Title: Lysosomal proteome of LYSET-knockout versus wild-type human HEK293T cells (rows 1–358 of 717)

LYSET (TMEM251) is needed for the Golgi enzyme GlcNAc-1-phosphotransferase to work. That enzyme adds mannose-6-phosphate tags, which direct newly made hydrolases to lysosomes. Losing LYSET models mucolipidosis, a storage disorder in which lysosomes lack their enzymes and fill with undigested material. Light-labelled LYSET-knockout and heavy-labelled wild-type HEK293T cells were mixed in equal numbers, their lysosomes were purified together, and the isotope ratio was measured for each protein.

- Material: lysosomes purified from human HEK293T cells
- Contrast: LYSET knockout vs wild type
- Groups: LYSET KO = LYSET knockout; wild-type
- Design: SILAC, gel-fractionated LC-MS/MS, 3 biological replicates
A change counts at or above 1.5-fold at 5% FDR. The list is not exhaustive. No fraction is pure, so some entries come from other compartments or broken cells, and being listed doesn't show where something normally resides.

Of 2743 proteins tested, 345 were higher and 372 lower in “LYSET KO” than in “wild-type”.

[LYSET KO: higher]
ARRDC4 (Arrestin domain-containing protein 4): 23x, 3/3 agree; APOE (Apolipoprotein E): 23x, 3/3 agree; NCR3LG1 (Natural cytotoxicity triggering receptor 3 ligand 1): 20x, 3/3 agree; CD320 (CD320 antigen): 19x, 3/3 agree; ADAM9 (Disintegrin and metalloproteinase domain-containing protein 9): 15x, 3/3 agree; SLC16A10 (Monocarboxylate transporter 10): 14x, 2/2 agree; SPRY2 (Protein sprouty homolog 2): 14x, 3/3 agree; ZDHHC14 (Palmitoyltransferase ZDHHC14): 11x, 2/2 agree; ITM2B (Integral membrane protein 2B): 11x, 3/3 agree; SQSTM1 (Sequestosome-1): 11x, 3/3 agree; YIPF4 (Protein YIPF4): 10x, 3/3 agree; KIAA1549 (UPF0606 protein KIAA1549): 10x, 3/3 agree; GPR107 (Protein GPR107): 9.9x, 3/3 agree; TNFRSF10B (Tumor necrosis factor receptor superfamily member 10B): 9.8x, 3/3 agree; PLEKHH3 (Pleckstrin homology domain-containing family H member 3): 9.8x, 3/3 agree; FGFR3 (Fibroblast growth factor receptor 3): 9.7x, 3/3 agree; SLC19A2 (Thiamine transporter 1): 9.6x, 3/3 agree; APP (Amyloid-beta precursor protein): 9.3x, 3/3 agree; MPZL1 (Myelin protein zero-like protein 1): 9.1x, 3/3 agree; ADAMTS1 (A disintegrin and metalloproteinase with thrombospondin motifs 1): 9.1x, 2/2 agree; IL13RA1 (Interleukin-13 receptor subunit alpha-1): 8.9x, 3/3 agree; ITM2C (Integral membrane protein 2C): 8.8x, 3/3 agree.
GRK6 (G protein-coupled receptor kinase 6): 8.4x, 3/3 agree; FTSJ1 (tRNA (cytidine(32)/guanosine(34)-2'-O)-methyltransferase): 8.4x, 3/3 agree; FGFR4 (Fibroblast growth factor receptor 4): 8.2x, 3/3 agree; SLC35F2 (Solute carrier family 35 member F2): 8.1x, 3/3 agree; SLC39A10 (Zinc transporter ZIP10): 8x, 3/3 agree; SLC19A1 (Reduced folate transporter): 7.6x, 3/3 agree; FLT1 (Vascular endothelial growth factor receptor 1): 7.3x, 3/3 agree; DESI2 (Deubiquitinase DESI2): 7.2x, 2/2 agree; SLC2A1 (Solute carrier family 2, facilitated glucose transporter member 1): 7.2x, 3/3 agree; PLXNA3 (Plexin-A3): 7.1x, 2/2 agree; HLA-C (HLA class I histocompatibility antigen, C alpha chain): 7.1x, 3/3 agree; MGST2 (Microsomal glutathione S-transferase 2): 6.9x, 3/3 agree; JAK1 (Tyrosine-protein kinase JAK1): 6.9x, 3/3 agree; CERK (Ceramide kinase): 6.8x, 3/3 agree; GABARAPL2 (Gamma-aminobutyric acid receptor-associated protein-like 2): 6.8x, 3/3 agree; RNF130 (E3 ubiquitin-protein ligase RNF130): 6.8x, 3/3 agree; TMEM165 (Putative divalent cation/proton antiporter TMEM165): 6.7x, 3/3 agree; CFAP100 (Cilia- and flagella-associated protein 100): 6.6x, 3/3 agree; HSPA4 (Heat shock 70 kDa protein 4): 6.6x, 3/3 agree; HLA-A (HLA class I histocompatibility antigen, A alpha chain): 6.5x, 3/3 agree; CSNK1G1 (Casein kinase I isoform gamma-1): 6.5x, 3/3 agree; UBL3 (Ubiquitin-like protein 3): 6.5x, 3/3 agree.
DAG1 (Dystroglycan 1): 6.4x, 3/3 agree; DCBLD2 (Discoidin, CUB and LCCL domain-containing protein 2): 6.4x, 3/3 agree; C4A (Complement C4-A): 6.3x, 3/3 agree; SPRYD7 (SPRY domain-containing protein 7): 6.3x, 3/3 agree; RNF19A (E3 ubiquitin-protein ligase RNF19A): 6.2x, 3/3 agree; ADIPOR1 (Adiponectin receptor protein 1): 6.2x, 3/3 agree; TNFRSF21 (Tumor necrosis factor receptor superfamily member 21): 6.2x, 3/3 agree; GRN (Progranulin): 6.2x, 2/2 agree; APLP2 (Amyloid beta precursor like protein 2): 6x, 3/3 agree; CD81 (CD81 antigen): 6x, 3/3 agree; SLC1A5 (Neutral amino acid transporter B(0)): 6x, 3/3 agree; TFRC (Transferrin receptor protein 1): 5.9x, 3/3 agree; SLC26A2 (Sulfate transporter): 5.9x, 3/3 agree; GOLM1 (Golgi membrane protein 1): 5.7x, 3/3 agree; ZDHHC8 (Palmitoyltransferase ZDHHC8): 5.7x, 3/3 agree; FTH1 (Ferritin heavy chain): 5.7x, 3/3 agree; ANKRD46 (Ankyrin repeat domain-containing protein 46): 5.6x, 3/3 agree; SLC5A6 (Sodium-dependent multivitamin transporter): 5.5x, 3/3 agree; CD46 (Membrane cofactor protein): 5.5x, 3/3 agree; AUP1 (Lipid droplet-regulating VLDL assembly factor AUP1): 5.5x, 3/3 agree; WBP1L (WW domain binding protein 1-like): 5.4x, 3/3 agree; RHOB (Rho-related GTP-binding protein RhoB): 5.4x, 3/3 agree.
NDUFB10 (NADH dehydrogenase [ubiquinone] 1 beta subcomplex subunit 10): 5.4x, 3/3 agree; SERINC1 (Serine incorporator 1): 5.4x, 3/3 agree; RNF11 (RING finger protein 11): 5.3x, 3/3 agree; NDRG3 (Protein NDRG3): 5.2x, 3/3 agree; NOTCH1 (Neurogenic locus notch homolog protein 1): 5.2x, 3/3 agree; SDK2 (Protein sidekick-2): 5.2x, 3/3 agree; ATP1B1 (Sodium/potassium-transporting ATPase subunit beta-1): 5.2x, 3/3 agree; SLC7A2 (Cationic amino acid transporter 2): 5.1x, 3/3 agree; TAX1BP1 (Tax1-binding protein 1): 5x, 3/3 agree; DLL1 (Delta-like protein 1): 5x, 3/3 agree; PTPRU (Receptor-type tyrosine-protein phosphatase U): 5x, 3/3 agree; ATP1A1 (Sodium/potassium-transporting ATPase subunit alpha-1): 5x, 3/3 agree; PLEKHB2 (Pleckstrin homology domain-containing family B member 2): 5x, 3/3 agree; NDFIP2 (NEDD4 family-interacting protein 2): 5x, 3/3 agree; PRKACA (cAMP-dependent protein kinase catalytic subunit alpha): 4.9x, 3/3 agree; ACVR2A (Activin receptor type-2A): 4.9x, 3/3 agree; DNM1L (Dynamin-1-like protein): 4.9x, 3/3 agree; SLC20A1 (Sodium-dependent phosphate transporter 1): 4.8x, 3/3 agree; MLF2 (Myeloid leukemia factor 2): 4.8x, 3/3 agree; PRKAR1A (cAMP-dependent protein kinase type I-alpha regulatory subunit): 4.8x, 3/3 agree; EPHA3 (Ephrin type-A receptor 3): 4.8x, 3/3 agree; PIK3R3 (Phosphatidylinositol 3-kinase regulatory subunit gamma): 4.8x, 3/3 agree.
FTL (Ferritin light chain): 4.8x, 3/3 agree; SLC38A2 (Sodium-coupled neutral amino acid symporter 2): 4.7x, 3/3 agree; MIB1 (E3 ubiquitin-protein ligase MIB1): 4.7x, 3/3 agree; PKP4 (Plakophilin-4): 4.7x, 3/3 agree; CPNE8 (Copine-8): 4.7x, 3/3 agree; GLT8D1 (Glycosyltransferase 8 domain-containing protein 1): 4.7x, 3/3 agree; MAP1LC3B (Microtubule-associated protein 1 light chain 3 beta): 4.7x, 3/3 agree; TM9SF2 (Transmembrane 9 superfamily member 2): 4.6x, 3/3 agree; GK5 (Glycerol kinase 5): 4.5x, 3/3 agree; RAP2C (Ras-related protein Rap-2c): 4.5x, 2/2 agree; FAM171A2 (Protein FAM171A2): 4.5x, 3/3 agree; NEO1 (Neogenin): 4.4x, 3/3 agree; MAN1B1 (Endoplasmic reticulum mannosyl-oligosaccharide 1,2-alpha-mannosidase): 4.3x, 3/3 agree; IRS4 (Insulin receptor substrate 4): 4.3x, 3/3 agree; CHPT1 (Cholinephosphotransferase 1): 4.3x, 3/3 agree; CCPG1 (Cell cycle progression protein 1): 4.3x, 3/3 agree; ARHGAP22 (Rho GTPase-activating protein 22): 4.3x, 3/3 agree; CUX1 (Protein CASP): 4.2x, 3/3 agree; GJA1 (Gap junction alpha-1 protein): 4.2x, 3/3 agree; RNF128 (E3 ubiquitin-protein ligase RNF128): 4.2x, 3/3 agree; PLPP3 (Phospholipid phosphatase 3): 4.2x, 3/3 agree; ZDHHC17 (Palmitoyltransferase ZDHHC17): 4.1x, 3/3 agree.
WWP1 (NEDD4-like E3 ubiquitin-protein ligase WWP1): 4.1x, 3/3 agree; ITCH (E3 ubiquitin-protein ligase Itchy homolog): 4.1x, 3/3 agree; PTK7 (Inactive tyrosine-protein kinase 7): 4.1x, 3/3 agree; KIDINS220 (Kinase D-interacting substrate of 220 kDa): 4x, 3/3 agree; SLC3A2 (Amino acid transporter heavy chain SLC3A2): 4x, 3/3 agree; RNF149 (E3 ubiquitin-protein ligase RNF149): 4x, 3/3 agree; SNX17 (Sorting nexin-17): 4x, 3/3 agree; SLC7A5 (Large neutral amino acids transporter small subunit 1): 4x, 3/3 agree; PACC1 (Proton-activated chloride channel): 3.9x, 3/3 agree; SDC2 (Syndecan-2): 3.9x, 3/3 agree; PTPRK (protein-tyrosine-phosphatase): 3.9x, 3/3 agree; NAGPA (N-acetylglucosamine-1-phosphodiester alpha-N-acetylglucosaminidase): 3.8x, 3/3 agree; ATP2B4 (Plasma membrane calcium-transporting ATPase 4): 3.8x, 3/3 agree; C11orf24 (Uncharacterized protein C11orf24): 3.8x, 3/3 agree; EPHA2 (Ephrin type-A receptor 2): 3.8x, 3/3 agree; TMEM51 (Transmembrane protein 51): 3.7x, 3/3 agree; ATP1B3 (Sodium/potassium-transporting ATPase subunit beta-3): 3.7x, 3/3 agree; MGRN1 (E3 ubiquitin-protein ligase MGRN1): 3.7x, 3/3 agree; APBB1 (Amyloid beta precursor protein binding family B member 1): 3.7x, 3/3 agree; LRP5 (Low-density lipoprotein receptor-related protein 5): 3.7x, 3/3 agree; GNAQ (Guanine nucleotide-binding protein G(q) subunit alpha): 3.7x, 3/3 agree; ROBO1 (Roundabout homolog 1): 3.7x, 3/3 agree.
NECTIN2 (Nectin-2): 3.7x, 3/3 agree; UNC5B (Netrin receptor UNC5B): 3.6x, 3/3 agree; SLC29A1 (Equilibrative nucleoside transporter 1): 3.6x, 3/3 agree; IRGQ (Immunity-related GTPase family Q protein): 3.6x, 3/3 agree; CNNM4 (Metal transporter CNNM4): 3.6x, 3/3 agree; LAMA5 (Laminin subunit alpha-5): 3.6x, 3/3 agree; TEX264 (Testis-expressed protein 264): 3.6x, 3/3 agree; PCDH17 (Protocadherin-17): 3.5x, 3/3 agree; LSR (Lipolysis-stimulated lipoprotein receptor): 3.5x, 3/3 agree; ARRDC1 (Arrestin domain-containing protein 1): 3.4x, 3/3 agree; OCLN (Occludin): 3.4x, 3/3 agree; TM9SF4 (Transmembrane 9 superfamily member 4): 3.4x, 3/3 agree; PTPRA (Receptor-type tyrosine-protein phosphatase alpha): 3.4x, 3/3 agree; PCNX3 (Pecanex-like protein 3): 3.4x, 3/3 agree; SLC1A4 (Neutral amino acid transporter A): 3.4x, 3/3 agree; MYADM (Myeloid-associated differentiation marker): 3.3x, 3/3 agree; VANGL2 (Vang-like protein): 3.3x, 3/3 agree; RHOT2 (Mitochondrial Rho GTPase 2): 3.3x, 2/2 agree; NAPEPLD (N-acyl-phosphatidylethanolamine-hydrolyzing phospholipase D): 3.3x, 3/3 agree; NEK9 (Serine/threonine-protein kinase Nek9): 3.3x, 3/3 agree; IL6ST (Interleukin-6 receptor subunit beta): 3.3x, 3/3 agree; TGFBR3 (Transforming growth factor beta receptor type 3): 3.3x, 3/3 agree.
STUB1 (E3 ubiquitin-protein ligase CHIP): 3.3x, 3/3 agree; SLC4A2 (Anion exchange protein 2): 3.3x, 3/3 agree; CDH2 (Cadherin-2): 3.2x, 3/3 agree; MRI1 (Methylthioribose-1-phosphate isomerase): 3.2x, 2/2 agree; SAR1B (Small COPII coat GTPase SAR1B): 3.2x, 3/3 agree; MFAP3 (Microfibril-associated glycoprotein 3): 3.2x, 3/3 agree; NDFIP1 (NEDD4 family-interacting protein 1): 3.2x, 3/3 agree; CA2 (Carbonic anhydrase 2): 3.2x, 3/3 agree; EPHA7 (Ephrin type-A receptor 7): 3.2x, 3/3 agree; RAB4A (Ras-related protein Rab-4A): 3.1x, 3/3 agree; FAM3C (Protein FAM3C): 3.1x, 3/3 agree; EPHB3 (Ephrin type-B receptor 3): 3.1x, 3/3 agree; WLS (Protein wntless homolog): 3.1x, 3/3 agree; B3GAT3 (Galactosylgalactosylxylosylprotein 3-beta-glucuronosyltransferase 3): 3.1x, 3/3 agree; CD55 (Complement decay-accelerating factor): 3.1x, 3/3 agree; LAPTM4B (Lysosomal-associated transmembrane protein 4B): 3.1x, 3/3 agree; VANGL1 (Vang-like protein 1): 3.1x, 3/3 agree; ZDHHC13 (Palmitoyltransferase ZDHHC13): 3.1x, 3/3 agree; BROX (BRO1 domain-containing protein BROX): 3x, 3/3 agree; HLA-B (HLA class I histocompatibility antigen, B alpha chain): 3x, 3/3 agree; KPNA1 (Importin subunit alpha-5): 3x, 3/3 agree; EEF1A2 (Elongation factor 1-alpha 2): 3x, 3/3 agree.
PTRH2 (Peptidyl-tRNA hydrolase 2, mitochondrial): 3x, 3/3 agree; DAAM1 (Disheveled-associated activator of morphogenesis 1): 2.9x, 3/3 agree; SNX27 (Sorting nexin-27): 2.9x, 3/3 agree.

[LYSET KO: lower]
BCKDHA (2-oxoisovalerate dehydrogenase subunit alpha, mitochondrial): 57x, 3/3 agree; CLN5 (Bis(monoacylglycero)phosphate synthase CLN5): 27x, 3/3 agree; CTSA (Lysosomal protective protein): 26x, 3/3 agree; CTSC (Dipeptidyl peptidase 1): 22x, 3/3 agree; CPVL (Probable serine carboxypeptidase CPVL): 22x, 3/3 agree; HEXA (Beta-hexosaminidase subunit alpha): 20x, 3/3 agree; LGMN (Legumain): 20x, 3/3 agree; SNX9 (Sorting nexin-9): 20x, 3/3 agree; PPT2 (Lysosomal thioesterase PPT2): 19x, 3/3 agree; AGA (N(4)-(beta-N-acetylglucosaminyl)-L-asparaginase): 19x, 3/3 agree; FUCA1 (Tissue alpha-L-fucosidase): 18x, 3/3 agree; FUCA2 (Plasma alpha-L-fucosidase): 18x, 3/3 agree; DNASE2 (Deoxyribonuclease-2-alpha): 18x, 3/3 agree; SMPDL3A (Cyclic GMP-AMP phosphodiesterase SMPDL3A): 17x, 3/3 agree; SGSH (N-sulphoglucosamine sulphohydrolase): 17x, 3/3 agree; MAN2B1 (Lysosomal alpha-mannosidase): 17x, 3/3 agree; CTSV (Cathepsin L2): 17x, 3/3 agree; CHST14 (Carbohydrate sulfotransferase 14): 15x, 3/3 agree; GGH (Gamma-glutamyl hydrolase): 14x, 3/3 agree; CTSH (Pro-cathepsin H): 14x, 3/3 agree; PLBD2 (Putative phospholipase B-like 2): 14x, 3/3 agree; SCPEP1 (Retinoid-inducible serine carboxypeptidase): 14x, 3/3 agree.
MAN2B2 (Epididymis-specific alpha-mannosidase): 14x, 3/3 agree; TPP1 (Tripeptidyl-peptidase 1): 13x, 3/3 agree; GCAT (2-amino-3-ketobutyrate coenzyme A ligase, mitochondrial): 13x, 2/2 agree; ARSK (Arylsulfatase K): 12x, 3/3 agree; PLA2G15 (Lysosomal phospholipase A and acyltransferase): 12x, 3/3 agree; CREG1 (Protein CREG1): 12x, 3/3 agree; MANBA (Beta-mannosidase): 11x, 3/3 agree; ECI2 (Enoyl-CoA delta isomerase 2): 11x, 3/3 agree; SIAE (Sialate O-acetylesterase): 10x, 3/3 agree; HEXB (Beta-hexosaminidase subunit beta): 9.1x, 3/3 agree; CTSB (Cathepsin B): 9x, 3/3 agree; GUSB (Beta-glucuronidase): 8.9x, 3/3 agree; LRWD1 (Leucine-rich repeat and WD repeat-containing protein 1): 8.9x, 2/2 agree; GPR161 (G-protein coupled receptor 161): 8.8x, 2/2 agree; PRCP (Lysosomal Pro-X carboxypeptidase): 8.6x, 3/3 agree; GLA (Alpha-galactosidase A): 8.5x, 3/3 agree; NAGLU (Alpha-N-acetylglucosaminidase): 8.2x, 3/3 agree; ASAH1 (Acid ceramidase): 7.6x, 3/3 agree; ARL6IP4 (ADP-ribosylation factor-like protein 6-interacting protein 4): 7.4x, 2/2 agree; CTSL (Procathepsin L): 7.3x, 2/2 agree; LIPA (Lysosomal acid lipase/cholesteryl ester hydrolase): 7.3x, 3/3 agree; SCARF2 (Scavenger receptor class F member 2): 7.2x, 3/3 agree.
ANKRD17 (Ankyrin repeat domain-containing protein 17): 7.1x, 3/3 agree; PIN4 (Peptidyl-prolyl cis-trans isomerase NIMA-interacting 4): 7.1x, 3/3 agree; SMPD1 (Sphingomyelin phosphodiesterase): 6.8x, 3/3 agree; MOSPD2 (Motile sperm domain-containing protein 2): 6.6x, 3/3 agree; NEU1 (Sialidase-1): 6.5x, 3/3 agree; IFITM1 (Interferon-induced transmembrane protein 1): 6.4x, 3/3 agree; GLB1 (Beta-galactosidase): 6.1x, 3/3 agree; ITFG1 (T-cell immunomodulatory protein): 5.9x, 2/2 agree; RNASET2 (Ribonuclease T2): 5.9x, 3/3 agree; C9orf72 (Guanine nucleotide exchange factor C9orf72): 5.7x, 3/3 agree; AARS1 (Alanine--tRNA ligase, cytoplasmic): 5.7x, 3/3 agree; RETREG1 (Reticulophagy regulator 1): 5.6x, 3/3 agree; ABCB1 (ATP-dependent translocase ABCB1): 5.6x, 3/3 agree; GNS (N-acetylglucosamine-6-sulfatase): 5.4x, 3/3 agree; SYT1 (Synaptotagmin-1): 5.4x, 2/2 agree; SNX2 (Sorting nexin-2): 5.2x, 3/3 agree; VPS11 (Vacuolar protein sorting-associated protein 11 homolog): 4.8x, 3/3 agree; CCDC168 (Leucine-rich repeat transmembrane protein CCDC168): 4.8x, 2/2 agree; SEC61A1 (Protein transport protein Sec61 subunit alpha isoform 1): 4.7x, 3/3 agree; PDCL3 (Phosducin-like protein 3): 4.6x, 2/2 agree; TSC1 (Hamartin): 4.6x, 3/3 agree; PSAP (Prosaposin): 4.6x, 3/3 agree.
KDM1A (Lysine-specific histone demethylase 1A): 4.6x, 2/2 agree; IFI30 (Gamma-interferon-inducible lysosomal thiol reductase): 4.5x, 3/3 agree; GALNS (N-acetylgalactosamine-6-sulfatase): 4.5x, 3/3 agree; NAAA (N-acylethanolamine-hydrolyzing acid amidase): 4.4x, 3/3 agree; LAMP1 (Lysosome-associated membrane glycoprotein 1): 4.3x, 3/3 agree; SARNP (SAP domain-containing ribonucleoprotein): 4.3x, 3/3 agree; KIF5B (Kinesin-1 heavy chain): 4x, 3/3 agree; UBE2N (Ubiquitin-conjugating enzyme E2 N): 3.9x, 3/3 agree; NDUFAF4 (NADH dehydrogenase [ubiquinone] 1 alpha subcomplex assembly factor 4): 3.7x, 3/3 agree; BORCS7 (BLOC-1-related complex subunit 7): 3.6x, 2/2 agree; SLC2A6 (Solute carrier family 2, facilitated glucose transporter member 6): 3.6x, 3/3 agree; RRAGB (Ras-related GTP-binding protein B): 3.6x, 3/3 agree; BLOC1S1 (Biogenesis of lysosome-related organelles complex 1 subunit 1): 3.6x, 3/3 agree; BORCS8 (BLOC-1-related complex subunit 8): 3.6x, 2/2 agree; LUC7L2 (Putative RNA-binding protein Luc7-like 2): 3.5x, 3/3 agree; LIG3 (DNA ligase 3): 3.5x, 2/2 agree; MTREX (Exosome RNA helicase MTR4): 3.5x, 2/2 agree; SSR3 (Translocon-associated protein subunit gamma): 3.4x, 3/3 agree; KXD1 (KxDL motif-containing protein 1): 3.3x, 3/3 agree; VPS39 (Vam6/Vps39-like protein): 3.3x, 3/3 agree; BORCS6 (BLOC-1-related complex subunit 6): 3.3x, 3/3 agree; BTAF1 (TATA-binding protein-associated factor 172): 3.3x, 3/3 agree.
SPG11 (Spatacsin): 3.3x, 3/3 agree; PSAT1 (Phosphoserine aminotransferase): 3.2x, 3/3 agree; NCL (Nucleolin): 3.2x, 3/3 agree; VPS33A (Vacuolar protein sorting-associated protein 33A): 3.1x, 3/3 agree; WDR91 (WD repeat-containing protein 91): 3.1x, 3/3 agree; PPT1 (Palmitoyl-protein thioesterase 1): 3.1x, 3/3 agree; TCIRG1 (V-type proton ATPase 116 kDa subunit a 3): 3.1x, 3/3 agree; DCAF7 (DDB1- and CUL4-associated factor 7): 3.1x, 3/3 agree; HP1BP3 (Heterochromatin protein 1-binding protein 3): 3x, 3/3 agree; SLC18B1 (MFS-type transporter SLC18B1): 3x, 3/3 agree; KIF1B (Kinesin-like protein KIF1B): 3x, 3/3 agree; HSD17B4 (Peroxisomal multifunctional enzyme type 2): 3x, 3/3 agree; CBX3 (Chromobox protein homolog 3): 3x, 2/2 agree; BORCS5 (BLOC-1-related complex subunit 5): 3x, 3/3 agree; PSMB2 (Proteasome subunit beta type-2): 3x, 3/3 agree; SPTBN1 (Spectrin beta chain, non-erythrocytic 1): 3x, 3/3 agree; MERTK (Tyrosine-protein kinase Mer): 3x, 3/3 agree; ALDH3A2 (Aldehyde dehydrogenase family 3 member A2): 2.9x, 3/3 agree; SNAPIN (SNARE-associated protein Snapin): 2.9x, 3/3 agree; VPS18 (Vacuolar protein sorting-associated protein 18 homolog): 2.9x, 3/3 agree; SACS (Sacsin): 2.9x, 3/3 agree; ZFYVE26 (Zinc finger FYVE domain-containing protein 26): 2.9x, 3/3 agree.
TPR (Nucleoprotein TPR): 2.9x, 3/3 agree; FKBP15 (FK506-binding protein 15): 2.9x, 3/3 agree; BAZ1B (Tyrosine-protein kinase BAZ1B): 2.8x, 3/3 agree; KTN1 (Kinectin): 2.8x, 3/3 agree; AP5Z1 (AP-5 complex subunit zeta-1): 2.8x, 3/3 agree; ABCD3 (ATP-binding cassette sub-family D member 3): 2.8x, 3/3 agree; GNAO1 (Guanine nucleotide-binding protein G(o) subunit alpha): 2.8x, 3/3 agree; WASHC5 (WASH complex subunit 5): 2.8x, 3/3 agree; SMC1A (Structural maintenance of chromosomes protein 1A): 2.8x, 3/3 agree; NPC1 (NPC intracellular cholesterol transporter 1): 2.8x, 3/3 agree; DENND10 (DENN domain-containing protein 10): 2.8x, 3/3 agree; MYO18A (Unconventional myosin-XVIIIa): 2.8x, 2/2 agree; RBMX (RNA-binding motif protein, X chromosome): 2.8x, 3/3 agree; STAG2 (Cohesin subunit SA-2): 2.7x, 3/3 agree; H2BC20P (Putative histone H2B type 2-C): 2.7x, 3/3 agree; BLOC1S2 (Biogenesis of lysosome-related organelles complex 1 subunit 2): 2.7x, 3/3 agree; SYNE2 (Nesprin-2): 2.7x, 3/3 agree; SCARB2 (Lysosome membrane protein 2): 2.7x, 3/3 agree; SYPL1 (Synaptophysin-like protein 1): 2.7x, 3/3 agree; HPSE (Heparanase): 2.7x, 3/3 agree; OSTM1 (Osteopetrosis-associated transmembrane protein 1): 2.7x, 3/3 agree; CTNS (Cystinosin): 2.6x, 3/3 agree.
SYMPK (Symplekin): 2.6x, 2/2 agree; WASHC4 (WASH complex subunit 4): 2.6x, 3/3 agree; TRRAP (Transformation/transcription domain-associated protein): 2.6x, 3/3 agree; DEK (Protein DEK): 2.6x, 3/3 agree; PMPCB (Mitochondrial-processing peptidase subunit beta): 2.6x, 3/3 agree; ITPR2 (Inositol 1,4,5-trisphosphate-gated calcium channel ITPR2): 2.6x, 3/3 agree; NHLRC3 (NHL repeat-containing protein 3): 2.6x, 3/3 agree; RRAGC (Ras-related GTP-binding protein C): 2.6x, 3/3 agree; RAB39A (Ras-related protein Rab-39A): 2.6x, 3/3 agree; SCD (Stearoyl-CoA desaturase): 2.6x, 3/3 agree; DCP1A (mRNA-decapping enzyme 1A): 2.6x, 2/2 agree; LUC7L (Putative RNA-binding protein Luc7-like 1): 2.6x, 3/3 agree; SPNS1 (Protein spinster homolog 1): 2.5x, 3/3 agree; H2AC11 (Histone H2A type 1): 2.5x, 3/3 agree; RPTOR (Regulatory-associated protein of mTOR): 2.5x, 3/3 agree; KDELR1 (ER lumen protein-retaining receptor 1): 2.5x, 3/3 agree; STK11IP (Serine/threonine-protein kinase 11-interacting protein): 2.5x, 3/3 agree; RAI14 (Ankycorbin): 2.5x, 3/3 agree; ZNF24 (Zinc finger protein 24): 2.5x, 3/3 agree; LAMP2 (Lysosome-associated membrane glycoprotein 2): 2.5x, 3/3 agree; SSRP1 (FACT complex subunit SSRP1): 2.5x, 3/3 agree; H3C1 (Histone H3.1): 2.5x, 3/3 agree.
RPN2 (Dolichyl-diphosphooligosaccharide--protein glycosyltransferase subunit 2): 2.5x, 3/3 agree; ATP6V0D1 (V-type proton ATPase subunit d 1): 2.5x, 3/3 agree; STX7 (Syntaxin-7): 2.5x, 3/3 agree; RER1 (Protein RER1): 2.5x, 3/3 agree; SND1 (Staphylococcal nuclease domain-containing protein 1): 2.5x, 3/3 agree; H4C1 (Histone H4): 2.5x, 3/3 agree; HDAC2 (Histone deacetylase 2): 2.5x, 3/3 agree; LMNB2 (Lamin-B2): 2.5x, 3/3 agree; ARSB (Arylsulfatase B): 2.5x, 3/3 agree; CCDC22 (Coiled-coil domain-containing protein 22): 2.5x, 3/3 agree; HNRNPC (Heterogeneous nuclear ribonucleoproteins C1/C2): 2.4x, 3/3 agree; ARL8A (ADP-ribosylation factor-like protein 8A): 2.4x, 3/3 agree; SPTAN1 (Spectrin alpha chain, non-erythrocytic 1): 2.4x, 3/3 agree; CCZ1 (Vacuolar fusion protein CCZ1 homolog): 2.4x, 3/3 agree; GTF2I (General transcription factor II-I): 2.4x, 3/3 agree; ACAA1 (3-ketoacyl-CoA thiolase, peroxisomal): 2.4x, 3/3 agree; LAMTOR5 (Ragulator complex protein LAMTOR5): 2.4x, 3/3 agree; UHRF1 (E3 ubiquitin-protein ligase UHRF1): 2.4x, 3/3 agree; AP5B1 (AP-5 complex subunit beta-1): 2.4x, 3/3 agree; NUMA1 (Nuclear mitotic apparatus protein 1): 2.3x, 3/3 agree; ABCB9 (ABC-type oligopeptide transporter ABCB9): 2.3x, 3/3 agree; RFC4 (Replication factor C subunit 4): 2.3x, 3/3 agree.
MSH6 (DNA mismatch repair protein Msh6): 2.3x, 3/3 agree; PRKDC (DNA-dependent protein kinase catalytic subunit): 2.3x, 3/3 agree; VRK1 (Serine/threonine-protein kinase VRK1): 2.3x, 3/3 agree.

Many soluble lysosomal hydrolases, including CTSA, CTSC, HEXA, LGMN, TPP1, the fucosidases and DNASE2, are much lower in knockout lysosomes, as expected when mannose-6-phosphate targeting fails. Plasma membrane receptors and transporters (FGFR3, FGFR4, TNFRSF10B, solute carriers), APP and the autophagy receptor SQSTM1 are higher, consistent with material that would normally be degraded piling up in the organelle. The knockout is a single engineered line, so the three replicates are repeat preparations rather than independent knockouts.